## NCU04213 – Progesterone binding protein in Neurospora crassa

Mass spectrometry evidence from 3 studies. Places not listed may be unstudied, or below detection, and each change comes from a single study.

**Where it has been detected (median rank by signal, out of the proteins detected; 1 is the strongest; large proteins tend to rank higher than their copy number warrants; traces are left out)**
- cultured cells | #1500 of 3200 (2 studies, 1400 to 1600)
- conidia | #1800 of 3600 (1 study)
- mycelium | #1900 of 3600 (1 study)